**ZEAMMB73_Zm00001d045911, Uncharacterized conserved protein (UCP030210) in Zea mays**

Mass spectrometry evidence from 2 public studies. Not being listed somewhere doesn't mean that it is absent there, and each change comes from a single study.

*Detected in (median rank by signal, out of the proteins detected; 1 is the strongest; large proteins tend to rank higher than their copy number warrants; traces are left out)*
- root | rank 670 of 1200 (1 study)
- leaf | rank 1000 of 1500 (1 study)

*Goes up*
- RuBisCO-depleted leaf extracts of maize inbred B73 | drought (10 days) vs well-watered, in inbred B73 | 1.7× (n=3)